# LOC100819824 (Triosephosphate isomerase, chloroplastic) in Glycine max [A0A0R0EPH6]

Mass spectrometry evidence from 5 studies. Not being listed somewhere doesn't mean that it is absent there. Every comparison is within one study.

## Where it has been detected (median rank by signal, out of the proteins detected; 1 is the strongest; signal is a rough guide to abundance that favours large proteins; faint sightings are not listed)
leaf: #390 of 1900 (3 studies, 200 to 1400)
root: #730 of 5500 (1 study)
leaf (Glycine max with Tetranychus urticae): #320 of 840 (1 study)
radicle: #730 of 3100 (1 study)